**HNRNPD, Heterogeneous nuclear ribonucleoprotein D, Bos taurus [A0A3Q1M8I4]**

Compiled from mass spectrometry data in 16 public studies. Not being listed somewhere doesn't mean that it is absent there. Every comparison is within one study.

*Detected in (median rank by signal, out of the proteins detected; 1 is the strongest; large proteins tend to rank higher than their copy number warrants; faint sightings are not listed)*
* myoblasts  #120 of 4800 (1 study)
* corpus luteum  #110 of 1700 (1 study)
* submandibular gland  #280 of 3100 (1 study)
* MDBK cells (Bos taurus with Caprine alphaherpesvirus 1)  #320 of 3100 (1 study)
* MDBK cells  #330 of 3100 (1 study)
* kidney  #480 of 5200 (1 study)
* granulosa cells  #460 of 4100 (1 study)
* arcuate nucleus  #480 of 4300 (1 study)
* milk somatic cells  #330 of 1500 (1 study)
* blastocyst  #390 of 2200 (2 studies, 320 to 470)
* rumen epithelium  #590 of 3000 (1 study)
* endometrial epithelial cells  #550 of 1700 (1 study)
* cerebral cortex  #510 of 1200 (1 study)
* 8-12 cell embryo  #770 of 1600 (1 study)
* 4-6 cell embryo  #1100 of 1600 (1 study)

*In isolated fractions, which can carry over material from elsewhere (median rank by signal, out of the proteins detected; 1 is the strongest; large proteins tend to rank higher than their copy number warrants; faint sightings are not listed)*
* endometrium, decellularized extracellular matrix  #250 of 1900 (1 study)
* ovarian medulla, decellularized extracellular matrix  #310 of 2200 (1 study)
* oviduct, decellularized extracellular matrix  #400 of 2500 (1 study)
* ovarian cortex, decellularized extracellular matrix  #360 of 1900 (1 study)
* rod outer segments, membranes  #800 of 2900 (1 study)

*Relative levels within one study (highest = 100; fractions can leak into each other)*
* blastocyst 100, 8-12 cell embryo 29, 4-6 cell embryo 18

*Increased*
* pools of 4 in vivo-developed embryos from Holstein donor cows | blastocyst vs 8-12 cell stage | 3.9-fold (n=4)

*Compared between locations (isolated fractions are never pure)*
* Bos taurus decellularized extracellular matrix | endometrium vs oviduct | 1.5-fold higher (n=10)